Title: Macaca fascicularis HSP90AB1 (Heat shock protein HSP 90-beta)

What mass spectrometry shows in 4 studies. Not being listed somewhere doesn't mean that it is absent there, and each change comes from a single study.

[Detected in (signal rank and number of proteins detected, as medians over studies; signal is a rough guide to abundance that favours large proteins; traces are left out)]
• cerebral cortex; rank 90 of 5300 (1 study)
• spinal cord; rank 94 of 5200 (1 study)
• liver; rank 230 of 4300 (1 study)
• sperm; rank 190 of 1500 (1 study)

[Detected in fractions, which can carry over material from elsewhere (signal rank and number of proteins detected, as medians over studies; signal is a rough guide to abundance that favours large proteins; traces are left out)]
• cerebral cortex, synaptosomes; rank 170 of 7900 (1 study)